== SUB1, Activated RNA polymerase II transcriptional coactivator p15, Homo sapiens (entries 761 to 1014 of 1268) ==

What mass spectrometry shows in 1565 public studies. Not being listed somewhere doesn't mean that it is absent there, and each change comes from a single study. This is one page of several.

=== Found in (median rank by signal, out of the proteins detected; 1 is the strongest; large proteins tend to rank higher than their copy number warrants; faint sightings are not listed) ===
  brown adipocytes [no. 1100 of 3100 (1 study)]
  brainstem [no. 1300 of 4000 (1 study)]
  B-ALL cells [no. 880 of 1800 (1 study)]
  OKF6/TERT1 cells [no. 1300 of 4100 (1 study)]
  brain [no. 1400 of 4700 (5 studies, 320 to 1700)]
  macrophages [no. 1300 of 3600 (2 studies, 930 to 1600)]
  left ventricle [no. 1500 of 5000 (5 studies, 910 to 1800)]
  skeletal muscle [no. 1100 of 2800 (10 studies, middle half 700 to 1400)]
  glomerulus [no. 900 of 1800 (4 studies, 330 to 1100)]
  OCI-Ly1 cells [no. 1900 of 7900 (1 study)]
  embryo [no. 740 of 1200 (1 study)]
  NCM460 cells [no. 790 of 1300 (1 study)]
  OE33 cells [no. 1500 of 4600 (2 studies, 1000 to 1900)]
  mitral valve [no. 1200 of 3000 (1 study)]
  HCA2 fibroblasts [no. 970 of 2000 (1 study)]
  BJ fibroblasts [no. 1100 of 2500 (1 study)]
  pluripotent stem cell-derived neurons [no. 1400 of 4100 (1 study)]
  small airway [no. 1100 of 2600 (1 study)]
  liver spheroids [no. 1700 of 5900 (1 study)]
  craniopharyngioma [no. 1300 of 3600 (1 study)]
  triple-negative breast cancer cells [no. 1100 of 2300 (1 study)]
  lymph node perfusate [no. 860 of 1500 (1 study)]
  placenta barrier model [no. 1900 of 7000 (1 study)]
  iPSC-derived myoblasts [no. 1700 of 5700 (1 study)]
  tear fluid [no. 1200 of 3100 (4 studies, 1100 to 1300)]
  skull bone marrow [no. 1500 of 4300 (1 study)]
  substantia nigra [no. 1600 of 4800 (3 studies, 1100 to 1600)]
  bone marrow stromal cells [no. 1200 of 2800 (2 studies, 920 to 1500)]
  BxPC-3 cells [no. 1300 of 3300 (3 studies, 630 to 1300)]
  low-density neutrophils [no. 1300 of 3200 (1 study)]
  VM-Cub-1 cells [no. 1100 of 2400 (1 study)]
  meninges [no. 1200 of 2800 (2 studies, 1000 to 1400)]
  NCI-H23 cells [no. 1700 of 5400 (2 studies, 210 to 3200)]
  iPS cells [no. 1400 of 3800 (4 studies, 670 to 1800)]
  pancreatic stellate cells [no. 1200 of 2600 (2 studies, 280 to 2100)]
  ocular surface [no. 920 of 1600 (1 study)]
  gastric tumor tissue immune cells [no. 930 of 1600 (1 study)]
  NLF cells [no. 1400 of 3600 (1 study)]
  upper respiratory tract swabs (Homo sapiens with Severe acute respiratory syndrome coronavirus 2) [no. 810 of 1200 (1 study)]
  testis [no. 1500 of 3900 (2 studies, 1400 to 1500)]
  thyroid [no. 1000 of 1900 (3 studies, 850 to 1000)]
  hippocampus [no. 1500 of 4100 (4 studies, 790 to 2000)]
  tubulointerstitium [no. 850 of 1300 (1 study)]
  intracellular in epithelial cells (Pseudomonas aeruginosa with Homo sapiens) [no. 1600 of 4200 (1 study)]
  UPMD2 cells [no. 1400 of 3200 (1 study)]
  synovial membrane [no. 2000 of 7000 (1 study)]
  prefrontal cortex [no. 990 of 1600 (3 studies, 580 to 1000)]
  premotor cortex [no. 1500 of 3700 (1 study)]
  bone marrow stromal stem cells [no. 1500 of 3700 (1 study)]
  breast cell lines [no. 1200 of 2300 (1 study)]
  epithelium overlying fibroblastic foci [no. 1200 of 2500 (1 study)]
  temporal cortex [no. 1700 of 4800 (2 studies, 1500 to 2000)]
  anus [no. 1300 of 2600 (1 study)]
  left atrial appendage [no. 1200 of 2200 (1 study)]
  sonicate fluid [no. 1300 of 2700 (1 study)]
  SCaBER cells [no. 1900 of 5400 (1 study)]
  alveoli [no. 950 of 1400 (1 study)]
  myospheres [no. 1300 of 2500 (1 study)]
  SW1710 cells [no. 1300 of 2500 (1 study)]
  organotypic epidermis [no. 2100 of 6700 (1 study)]
  D283 Med cells [no. 2600 of 9600 (1 study)]
  WI-38 cells [no. 1300 of 2500 (1 study)]
  terminal ileum [no. 1000 of 1500 (1 study)]
  mural thrombus [no. 1100 of 1700 (1 study)]
  glioblastoma primary cells [no. 1500 of 3200 (1 study)]
  SGBS preadipocytes [no. 1400 of 2600 (1 study)]
  iPSC-derived cardioids [no. 1900 of 4600 (1 study)]
  naive pluripotent stem cells [no. 1800 of 4300 (1 study)]
  intestinal epithelial cell monolayers [no. 2100 of 5500 (1 study)]
  ReN-derived astrocytes [no. 1400 of 2300 (1 study)]
  aortic valve [no. 1700 of 3800 (1 study)]
  right ventricle myocardium [no. 1500 of 2600 (1 study)]
  induced hepatocytes [no. 2200 of 5900 (1 study)]
  skeletal muscle fibers [no. 1400 of 2300 (2 studies, 1300 to 1400)]
  Tig120 fibroblasts [no. 1700 of 3500 (1 study)]
  QH cells [no. 1700 of 3500 (1 study)]
  NBL-S cells [no. 1800 of 3900 (1 study)]
  UPMM3 cells [no. 1700 of 3200 (1 study)]
  OV231 cells [no. 2500 of 7200 (1 study)]
  dermis [no. 1500 of 2500 (2 studies, 1500 to 1600)]
  iris [no. 1600 of 2800 (1 study)]
  white matter [no. 2200 of 5200 (2 studies, 1000 to 3400)]
  HEK293T cells (Homo sapiens with Severe acute respiratory syndrome coronavirus 2) [no. 2200 of 5200 (1 study)]
  skeletal muscle myotubes [no. 1800 of 3400 (2 studies, 1700 to 2000)]
  left ventricle myocardium [no. 1600 of 2700 (1 study)]
  iPSC-derived astrocytes (Homo sapiens with JC polyomavirus) [no. 2700 of 7600 (1 study)]
  UPMM2 cells [no. 1700 of 3000 (1 study)]
  RC-K8 cells [no. 2800 of 7800 (1 study)]
  H1792 cells [no. 1700 of 2900 (1 study)]
  amnion [no. 1500 of 2100 (1 study)]
  PEO1 cells [no. 2500 of 6300 (1 study)]
  IMR-90 cells [no. 2800 of 7500 (1 study)]
  HFF-1 cells (Homo sapiens with Monkeypox virus) [no. 1800 of 3000 (1 study)]
  carotid atherosclerotic plaque [no. 2300 of 4400 (1 study)]
  muscle-tendon tissue [no. 1900 of 3000 (1 study)]
  soleus muscle [no. 2400 of 4700 (2 studies, 1900 to 2800)]
  middle temporal gyrus [no. 2100 of 3200 (1 study)]
  OE19 cells [no. 2100 of 3200 (1 study)]
  sensorimotor cortex [no. 2100 of 3200 (1 study)]
  cartilage chondrocytes [no. 2100 of 3100 (1 study)]
  blood [no. 2200 of 3400 (1 study)]
  low-grade serous ovarian cancer cells [no. 2200 of 3400 (1 study)]
  bronchial epithelial cells (Homo sapiens with Severe acute respiratory syndrome coronavirus 2) [no. 2900 of 5400 (1 study)]
  bronchial epithelial cells (Homo sapiens with Severe acute respiratory syndrome-related coronavirus) [no. 3000 of 5400 (1 study)]
  SCC13 cells [no. 3000 of 4400 (1 study)]
  K029A cells [no. 3800 of 6600 (1 study)]
  N/TERT-1 keratinocytes [no. 3900 of 6900 (1 study)]

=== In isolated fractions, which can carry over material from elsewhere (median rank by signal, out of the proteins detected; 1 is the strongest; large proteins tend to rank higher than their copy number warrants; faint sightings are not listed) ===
  HEK293F cells, cytosol [no. 45 of 2900 (1 study)]
  HEK293 cells, nucleus [no. 40 of 1200 (1 study)]
  HEK293 cells, extracellular vesicles [no. 32 of 770 (1 study)]
  HCT116 cells, nucleoli [no. 45 of 970 (1 study)]
  HEK293 cells, mitochondria [no. 140 of 6900 (3 studies, 100 to 920)]
  BEAS-2B cells, cytoplasm [no. 110 of 3800 (1 study)]
  U2OS cells, SDS-insoluble fraction [no. 56 of 1000 (1 study)]
  HEK293F cells, microsomes [no. 110 of 3500 (1 study)]
  activated naive B cells, organelles [no. 44 of 470 (1 study)]
  activated naive B cells, cytoplasm [no. 48 of 560 (1 study)]
  naive pluripotent stem cells, chromatin [no. 160 of 5600 (1 study)]
  KBM-7 cells, chromatin [no. 130 of 3200 (1 study)]
  RL95-2 cells, extracellular vesicles [no. 90 of 1400 (1 study)]
  K562 cells, mitochondria insoluble fraction [no. 130 of 2700 (1 study)]
  THP-1 macrophages, culture medium [no. 81 of 970 (3 studies, 58 to 280)]
  pancreatic cancer stem cells, culture medium [no. 99 of 1400 (1 study)]
  neuroblastoma tumoroids, culture medium [no. 96 of 1200 (1 study)]
  plasma cells, cell surface [no. 170 of 3500 (1 study)]
  HEK293 cells, cytosol [no. 170 of 3500 (1 study)]
  MDA-MB-231 cells, cytosol [no. 190 of 4200 (1 study)]
  SiHa cells, cytoplasm [no. 140 of 2200 (1 study)]
  Jurkat cells, nucleus [no. 140 of 1900 (1 study)]
  HD-MB03 cells, nucleus [no. 150 of 2200 (1 study)]
  Huh7 cells, cytoplasm [no. 250 of 5700 (1 study)]
  HEK293 cells, soluble fraction [no. 220 of 4300 (1 study)]
  SU-DHL-5 cells, chromatin [no. 200 of 3400 (1 study)]
  pancreatic cancer cells, culture medium [no. 130 of 1300 (1 study)]
  BEAS-2B cells, nucleus [no. 230 of 3600 (1 study)]
  OE21 cells, culture medium [no. 130 of 1200 (1 study)]
  REH cells, nucleus [no. 150 of 1400 (1 study)]
  MDA-MB-231 cells, perchloric acid-soluble fraction [no. 93 of 540 (1 study)]
  HL-60 cells, SMA-resistant membranes [no. 160 of 1400 (1 study)]
  KG-1a cells, SMA-resistant membranes [no. 230 of 2700 (1 study)]
  Huh7 cells, polysomes (Homo sapiens with Zika virus) [no. 140 of 960 (1 study)]
  MCF7 cells, cytosol [no. 140 of 810 (1 study)]
  U2OS cells, nucleus [no. 230 of 2300 (2 studies, 76 to 390)]
  Huh7 cells, polysomes [no. 150 of 990 (1 study)]
  HEK293F cells, sucrose cushion pellet [no. 220 of 2000 (1 study)]
  HEK293F cells, cytoplasm [no. 380 of 5700 (1 study)]
  U-87 MG cells, histones [no. 89 of 320 (1 study)]
  Huh7 cells, polysomes (Homo sapiens with Poliovirus) [no. 160 of 990 (1 study)]
  stomach, ultrafiltrate below 10 kDa [no. 230 of 1700 (1 study)]
  engineered vascular tissue, ECM-enriched extract (guanidine) [no. 500 of 7800 (1 study)]
  HAP1 cells, nucleus [no. 280 of 2400 (1 study)]
  BLaER1 cells, chromatin [no. 390 of 4800 (1 study)]
  MDA-MB-231 cells, extracellular vesicles [no. 260 of 2000 (1 study)]
  foreskin fibroblasts, cytoplasm [no. 440 of 5900 (1 study)]
  KM12L4a cells, culture medium [no. 300 of 2700 (1 study)]
  pancreatic ductal adenocarcinoma cells, secretome [no. 330 of 3100 (1 study)]
  Huh7 cells, polysomes (Homo sapiens with Dengue virus) [no. 180 of 880 (1 study)]
  T cells, extracellular vesicles [no. 140 of 560 (1 study)]
  NCI-H2081 cells, culture medium [no. 230 of 1400 (1 study)]
  MIA PaCa-2 cells, membranes [no. 290 of 2300 (1 study)]
  HEK293F cells, nucleus [no. 440 of 5100 (1 study)]
  MDA-MB-231 cells, culture medium [no. 230 of 1400 (2 studies, 180 to 280)]
  U2OS cells, mitochondria-enriched membranes [no. 390 of 3900 (1 study)]
  retina, extracellular vesicles [no. 220 of 1300 (1 study)]
  colorectal cancer cell lines, culture medium [no. 410 of 4100 (1 study)]
  K562 cells, SMA-resistant membranes [no. 170 of 710 (1 study)]
  ASC52telo cells, extracellular vesicles [no. 400 of 3700 (1 study)]
  KU812 cells, RNA-binding proteome [no. 250 of 1400 (1 study)]
  HEK293 cells, nucleoplasm [no. 420 of 3700 (2 studies, 180 to 660)]
  substantia nigra, neuromelanin granules [no. 290 of 1800 (1 study)]
  AMO-1 cells, cell surface [no. 370 of 2800 (2 studies, 310 to 430)]
  H3255 cells, culture medium [no. 200 of 840 (1 study)]
  MIA PaCa-2 cells, culture medium [no. 360 of 2600 (2 studies, 260 to 460)]
  KE-37 cells, centrosomes [no. 390 of 3000 (1 study)]
  MCF-7 cells, extracellular vesicles [no. 350 of 2400 (2 studies, 240 to 470)]
  HL-60 cells, nucleus [no. 290 of 1600 (2 studies, 240 to 340)]
  16HBE14o- cells, extracellular vesicles [no. 220 of 830 (1 study)]
  lung cancer cell lines, culture medium [no. 480 of 4100 (1 study)]
  tumoroids, culture medium [no. 210 of 760 (1 study)]
  lung, insoluble fraction [no. 280 of 1400 (1 study)]
  engineered vascular tissue, soluble extract [no. 690 of 8100 (1 study)]
  Jurkat cells, extracellular vesicles [no. 500 of 4100 (2 studies, 240 to 770)]
  AC16 cells, extracellular vesicles [no. 350 of 2000 (1 study)]
  PLB-985 cells, extracellular vesicles [no. 320 of 1500 (1 study)]
  pancreatic cancer cell lines, cell surface [no. 500 of 3600 (1 study)]
  RPE1 cells, DNA-protein cross-links [no. 400 of 2200 (1 study)]
  HCT116 cells, culture medium [no. 420 of 2400 (2 studies, 280 to 570)]
  fibroblasts, cytosol (Homo sapiens with Murine respirovirus) [no. 680 of 5900 (1 study)]
  circulating angiogenic cells, culture medium [no. 290 of 1100 (1 study)]
  lung, soluble fraction [no. 420 of 2300 (1 study)]
  breast cancer cell lines, culture medium [no. 340 of 1500 (1 study)]
  pancreatic cancer cell lines, culture medium [no. 490 of 2900 (2 studies, 480 to 500)]
  3D bone model, culture medium [no. 430 of 2300 (1 study)]
  fibroblasts, cytosol [no. 710 of 6100 (1 study)]
  brain microvascular endothelial cells, extracellular vesicles [no. 490 of 2900 (1 study)]
  16HBE14o- cells, microvesicles [no. 570 of 3800 (1 study)]
  HepG2 cells, culture medium [no. 310 of 1100 (1 study)]
  MCF7 cells, nucleus [no. 290 of 980 (1 study)]
  K562 cells, NP-40-soluble fraction [no. 690 of 5400 (1 study)]
  myeloma plasma cells, cell surface [no. 420 of 2000 (1 study)]
  LS1034 cells, culture medium [no. 710 of 5700 (1 study)]
  metastatic melanoma tissue, extracellular vesicles [no. 740 of 6000 (1 study)]
  HS-5 cells, culture medium [no. 420 of 1900 (1 study)]
  apoptotic bodies, extracellular vesicles [no. 460 of 2200 (1 study)]
  A549 cells, nucleus [no. 380 of 1500 (1 study)]
  umbilical vein endothelial cells, mitochondria [no. 530 of 2900 (1 study)]
  HCC4018 cells, culture medium [no. 380 of 1500 (1 study)]
  HEK293 cells, Sarkosyl-soluble fraction [no. 580 of 3300 (1 study)]
  neutrophils, cytosol [no. 390 of 1500 (1 study)]
  HEK293 cells, chromatin [no. 680 of 4500 (1 study)]
  HaCaT cells, culture medium [no. 370 of 1300 (1 study)]
  HCT116 cells, cytoplasm [no. 580 of 3200 (1 study)]
  vascular smooth muscle cells, extracellular vesicles [no. 640 of 3900 (1 study)]
  JEG-3 cells, extracellular vesicles (Homo sapiens with Zika virus) [no. 420 of 1600 (1 study)]
  blood plasma, depleted of abundant proteins [no. 490 of 2200 (1 study)]
  prostate cancer cells, culture medium [no. 630 of 3600 (2 studies, 210 to 1000)]
  HCT116 cells, mitochondria [no. 550 of 2700 (1 study)]
  NB-EBC1 cells, plasma membrane [no. 750 of 5000 (1 study)]
  LAPC-4 cells, extracellular vesicles [no. 810 of 5600 (1 study)]
  MHCCLM3 cells, extracellular vesicles [no. 420 of 1500 (1 study)]
  T128 cells, cell surface [no. 580 of 2800 (1 study)]
  MM.1S cells, cell surface [no. 590 of 2900 (1 study)]
  MCF7 cells, membrane and organelle fraction [no. 470 of 1800 (1 study)]
  HCT116 cells, nucleus [no. 620 of 3100 (2 studies, 520 to 730)]
  umbilical vein endothelial cells, mitochondria (Homo sapiens with Acinetobacter baumannii) [no. 570 of 2600 (1 study)]
  IMR-5 cells, plasma membrane [no. 760 of 4500 (1 study)]
  HEK293 cells, culture medium [no. 580 of 2500 (1 study)]
  cancer-associated fibroblasts, culture medium [no. 740 of 4100 (1 study)]
  NGP cells, plasma membrane [no. 850 of 5500 (1 study)]
  HEK293T cells, lysosomes [no. 610 of 2700 (1 study)]
  K562 cells, mitochondria soluble fraction [no. 540 of 2200 (1 study)]
  HNSCC cell lines, culture medium [no. 640 of 3000 (1 study)]
  LoVo cells, culture medium [no. 540 of 2100 (1 study)]
  keratinocytes, culture medium [no. 480 of 1600 (1 study)]
  induced pluripotent stem cells, mitochondria-enriched membranes [no. 680 of 3300 (1 study)]
  fibroblasts, organelles (Homo sapiens with Murine respirovirus) [no. 970 of 6700 (1 study)]
  U937 cells, culture medium [no. 540 of 2100 (1 study)]
  BxPC-3 cells, culture medium [no. 620 of 2600 (1 study)]
  Man-13 embryonic stem cells, culture medium [no. 590 of 2300 (1 study)]
  fibroblasts, organelles [no. 1000 of 6700 (1 study)]
  C-33 A cells, cytoplasm [no. 590 of 2300 (1 study)]
  SW480 cells, culture medium [no. 900 of 5100 (1 study)]
  U2OS cells, microtubule-enriched residue [no. 690 of 2800 (1 study)]
  Expi293F cells, extracellular vesicles [no. 690 of 2900 (1 study)]
  HEK293 cells, exported nanoparticle-condensate complexes [no. 670 of 2500 (1 study)]
  COLO 205 cells, culture medium [no. 640 of 2200 (1 study)]
  iPSC-derived astrocytes, extracellular vesicles (Homo sapiens with JC polyomavirus) [no. 810 of 3600 (1 study)]
  NCCIT cells, membranes [no. 790 of 3400 (1 study)]
  H1299 cells, nuclear inclusions [no. 790 of 3300 (1 study)]
  MEG-01 cells, secretome [no. 660 of 2300 (1 study)]
  liver, low-speed pellet [no. 820 of 3600 (1 study)]
  HCT116 cells, membranes [no. 850 of 3800 (1 study)]
  fetal cortex cerebroids, cellular CHAPS-soluble fraction [no. 730 of 2700 (1 study)]
  MDS-L cells, nucleus [no. 690 of 2400 (1 study)]